## Hepatocyte nuclear factor 4-alpha (Hnf4a), Rattus norvegicus [P22449]

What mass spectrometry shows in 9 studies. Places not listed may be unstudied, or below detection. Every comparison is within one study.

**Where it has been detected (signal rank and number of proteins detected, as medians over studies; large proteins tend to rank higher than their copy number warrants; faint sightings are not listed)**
kidney	#3500 of 7600 (2 studies, 2600 to 4300)
liver	#2600 of 4100 (5 studies, 1700 to 3700)
kidney tubules	#3900 of 5900 (1 study)
INS-1E cells	#6300 of 10000 (1 study)

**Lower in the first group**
rat INS-1E insulinoma cells | thapsigargin 200 nM (24 h) vs untreated | 1.5-fold (n=2)

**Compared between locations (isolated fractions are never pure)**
Rattus norvegicus INS-1E cells | membrane fraction vs total lysate | 1.7-fold higher (n=3)
Rattus norvegicus INS-1E cells | nucleus vs total lysate | 2.6-fold higher (n=3)